Mus musculus Ankyrin repeat domain 29 (Ankrd29)

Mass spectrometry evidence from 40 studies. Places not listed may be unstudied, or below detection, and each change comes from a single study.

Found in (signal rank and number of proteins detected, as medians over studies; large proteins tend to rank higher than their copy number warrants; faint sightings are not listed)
- midbrain — no. 1800 of 5100 (1 study)
- cerebellum — no. 2100 of 5100 (4 studies, 1700 to 3100)
- thalamus — no. 3000 of 8800 (1 study)
- striatum — no. 2700 of 6500 (3 studies, 2600 to 5300)
- brain — no. 2700 of 6000 (13 studies, middle half 2500 to 3000)
- cortex — no. 3000 of 6700 (1 study)
- hippocampus — no. 3200 of 6600 (10 studies, middle half 2800 to 3400)
- prefrontal cortex — no. 3300 of 6200 (1 study)
- dentate gyrus — no. 3300 of 4700 (1 study)
- cerebral cortex — no. 3800 of 6100 (4 studies, 2800 to 4300)
- forebrain — no. 4900 of 7600 (1 study)
- liver — no. 6400 of 11000 (1 study)
- kidney — no. 6500 of 11000 (1 study)

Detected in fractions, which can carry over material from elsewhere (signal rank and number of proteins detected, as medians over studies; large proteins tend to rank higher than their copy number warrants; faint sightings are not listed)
- cerebral cortex, synaptosomes — no. 2300 of 8100 (1 study)
- hippocampus, synaptosomes — no. 2400 of 8100 (1 study)

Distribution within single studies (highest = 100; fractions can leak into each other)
- brain 100, kidney 24, liver 19
- brain 100, liver 26, kidney 24
- brain 100, gonadal adipose tissue 16, subcutaneous white adipose tissue 16, large intestine 15, down to lung 14
- cerebellum 100, tectum 76, striatum 51, septum 42, down to hippocampus 31

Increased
- brain of C57BL/6J mice | 4 weeks vs 1 week of age | 8.2-fold (n=9)
- mouse EPP2 pancreatic cancer cells with doxycycline-induced Cas9 | Ctu1 knockout vs control, both with 50 nM rapamycin | 1.9-fold (n=5)
- mouse EPP2 pancreatic cancer cells with doxycycline-induced Cas9 | Elp3 knockout vs control, both with 50 nM rapamycin | 2.6-fold (n=5)
- hearts of C57BL/6J mice | Ant1 knockout vs wild type | 9-fold (n=3)

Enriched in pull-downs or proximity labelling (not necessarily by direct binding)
- co-immunoprecipitates from cultured mouse hippocampal neurons (DIV 20) | alpha-adducin pull-down vs control IgG | quantified only in adducin bait (n=2)

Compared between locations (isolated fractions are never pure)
- Mus musculus | cerebellum vs frontal cortex | 2.4-fold higher (n=8)
- Mus musculus | kidney vs brain | 4.2-fold lower (n=2)
- Mus musculus | liver vs brain | 5.4-fold lower (n=2)
- Mus musculus | liver vs brain | 3.9-fold lower (n=2)